Homo sapiens CPZ, Carboxypeptidase Z

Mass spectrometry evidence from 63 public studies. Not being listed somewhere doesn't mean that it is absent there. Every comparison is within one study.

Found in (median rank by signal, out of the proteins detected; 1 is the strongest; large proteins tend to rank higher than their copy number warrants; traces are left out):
lens capsule [rank 140 of 680 (2 studies, 140 to 150)]
sperm [rank 460 of 3300 (8 studies, middle half 340 to 710)]
semen [rank 310 of 1300 (2 studies, 120 to 500)]
seminal plasma [rank 300 of 780 (1 study)]
meninges [rank 790 of 3100 (1 study)]
amniotic fluid [rank 610 of 1700 (2 studies, 410 to 800)]
urine [rank 770 of 2000 (3 studies, 430 to 860)]
retinal pigment epithelium [rank 1600 of 7100 (1 study)]
ovary [rank 1400 of 3600 (2 studies, 1200 to 1700)]
choroid plexus organoids [rank 1900 of 6300 (1 study)]
cultured adipocytes [rank 2000 of 6000 (1 study)]
lentoid bodies [rank 2400 of 8700 (1 study)]
seminal vesicle [rank 1200 of 1800 (1 study)]
anterior lens capsule [rank 2100 of 5500 (1 study)]
iPSC-derived cardioids [rank 2000 of 4600 (1 study)]
bile duct [rank 2400 of 4600 (1 study)]
skull bone marrow [rank 2500 of 4300 (1 study)]
coronary artery smooth muscle cells [rank 2200 of 3400 (1 study)]
Caco-2 cells [rank 2800 of 5200 (1 study)]
mesangial cells [rank 3400 of 6800 (1 study)]
iPSC-derived cardiomyocytes [rank 3900 of 8800 (2 studies, 3200 to 4500)]
pancreatic tumor [rank 3800 of 8200 (2 studies, 3000 to 4600)]
skin [rank 3000 of 5300 (2 studies, 2700 to 3400)]
iPSC-derived retinal pigment epithelium [rank 3700 of 7600 (1 study)]
pancreatic stroma [rank 3500 of 5300 (1 study)]
dermal fibroblasts [rank 4200 of 7100 (2 studies, 3300 to 5200)]
induced pluripotent stem cells [rank 4800 of 8000 (3 studies, 4600 to 6000)]
HFFF-TERT fibroblasts (Homo sapiens with Vaccinia virus) [rank 4500 of 7200 (1 study)]
HFFF-TERT fibroblasts [rank 4500 of 7000 (1 study)]
OVCAR-8 cells [rank 4400 of 6600 (1 study)]
HFFF-TERT fibroblasts (Homo sapiens with Human betaherpesvirus 5) [rank 4900 of 7800 (1 study)]
iPSC-derived cardiac cells [rank 4700 of 6800 (1 study)]
breast [rank 5000 of 7300 (1 study)]
embryoid bodies [rank 5900 of 9500 (1 study)]

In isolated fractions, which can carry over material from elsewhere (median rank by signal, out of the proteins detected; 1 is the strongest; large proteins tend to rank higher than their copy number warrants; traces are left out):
cerebrospinal fluid, extracellular vesicles [rank 150 of 1300 (1 study)]
HF-TERT fibroblasts, cell surface (Homo sapiens with human cytomegalovirus) [rank 260 of 1700 (1 study)]
RPE-1 cells, cell-derived extracellular matrix [rank 280 of 1200 (1 study)]
LN-308 cells, culture medium [rank 270 of 1100 (1 study)]
brain microvessels, microvessels [rank 470 of 1600 (1 study)]
seminal plasma, extracellular vesicles [rank 630 of 2200 (1 study)]
amniotic fluid, extracellular vesicles [rank 970 of 4100 (2 studies, 520 to 1400)]

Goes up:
angular gyrus of human brain, sarkosyl-insoluble fraction; Alzheimer's disease vs age-matched controls: 2.3x (n=44)
embryoid bodies differentiated from human HS980 embryonic stem cells vs human HS980 embryonic stem cells; embryoid body differentiation vs undifferentiated stem cells: 2.2x (n=3)
human induced pluripotent stem cells differentiated into keratinocytes in culture; day 17 of differentiation vs day 0: 4.4x (n=5)

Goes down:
10-week cortical organoids differentiated from human induced pluripotent stem cells vs human induced pluripotent stem cells (UCLiOO017-A-1 line); cortical organoids (IDMA medium) vs undifferentiated iPSCs: quantified only in iPSC (n=3)
adipocytes differentiated in culture from stromal vascular fraction cells of human subcutaneous adipose tissue; rosiglitazone vs solvent control: 2.7x (n=7)
human induced pluripotent stem cells 201B7 vs human dermal fibroblasts HDF1388 in culture; iPSC 201B7 vs parental dermal fibroblasts: 1.9x (n=3)
human induced pluripotent stem cells differentiated into keratinocytes in culture; passage 0 vs day 17 of differentiation: quantified only in Day 17 (n=5)
human KOLF2.1J iPSCs differentiated into neurons in culture; day 3 of neuronal differentiation vs undifferentiated iPSCs: 1.6x (n=5)
human KOLF2.1J iPSCs differentiated into neurons in culture; day 7 of neuronal differentiation vs undifferentiated iPSCs: 14x (n=5)
human KOLF2.1J iPSCs differentiated into neurons in culture; day 10 of neuronal differentiation vs undifferentiated iPSCs: 2.9x (n=5)
human KOLF2.1J iPSCs differentiated into neurons in culture; day 14 of neuronal differentiation vs undifferentiated iPSCs: 4.1x (n=5); this study has 2 more such comparisons
early-stage non-small cell lung cancer tumours; large cell neuroendocrine carcinoma vs adenocarcinoma: 1.4x (n=10)
human LX-2 hepatic stellate cell line lysates; TGF-β1 vs untreated: 1.8x (n=6)
human induced pluripotent stem cell-derived retinal pigment epithelium monolayers; 12 h after enzymatic dissociation vs undissociated monolayer: 2.9x (n=3)
human induced pluripotent stem cell-derived retinal pigment epithelium monolayers; 48 h after enzymatic dissociation vs undissociated monolayer: 2.9x (n=3)

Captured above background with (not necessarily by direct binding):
human cerebrospinal fluid peptides in the flow-through of mixed-mode anion exchange glycopeptide enrichment; nanoparticle set A enrichment vs no nanoparticles: quantified only in Nanoparticle A (n=2)
human cerebrospinal fluid peptides in the flow-through of mixed-mode anion exchange glycopeptide enrichment; nanoparticle set B enrichment vs no nanoparticles: quantified only in Nanoparticle B (n=2)

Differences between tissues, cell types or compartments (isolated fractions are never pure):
Homo sapiens cerebrospinal fluid; extracellular vesicles vs input CSF: 380x higher (n=2, technical repeats)
Homo sapiens; stroma vs tumor epithelium: quantified only in stroma (n=15)